Single human RKO colorectal cancer cells: 20-minute fixation at the lowest fixative concentration (0.1) versus fresh cells

RKO is a human colorectal carcinoma cell line. Cells were fixed for 20 minutes at the lowest of three fixative concentrations tested (0.1, 0.3 and 1), or left unfixed, then dispensed one by one into a detergent and trypsin mix and analysed by label-free diaPASEF mass spectrometry. Chemical fixation stabilises cells so they can be stored or shipped to a single-cell proteomics facility. The comparison asks how far fixed cells depart from fresh ones at the protein level.

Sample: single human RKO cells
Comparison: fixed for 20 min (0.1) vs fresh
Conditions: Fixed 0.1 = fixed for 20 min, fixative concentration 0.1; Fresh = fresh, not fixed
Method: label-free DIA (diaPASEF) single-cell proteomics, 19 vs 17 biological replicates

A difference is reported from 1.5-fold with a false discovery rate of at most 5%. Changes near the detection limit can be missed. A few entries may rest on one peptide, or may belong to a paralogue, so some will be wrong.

Of 3156 proteins compared, none was higher and 3 lower in “Fixed 0.1” than in “Fresh”.

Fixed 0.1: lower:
gene	protein	factor	q
PRRC1	Protein PRRC1	2.2-fold	0.03
SRCIN1	SRC kinase signaling inhibitor 1	1.7-fold	0.004
ASF1A	Histone chaperone ASF1A	1.5-fold	0.0004

Three proteins are called lower after fixation, all by modest amounts: PRRC1, the SRC kinase signalling inhibitor SRCIN1 and the histone chaperone ASF1A. At this depth of single-cell measurement, light fixation leaves most of the detected proteome little changed.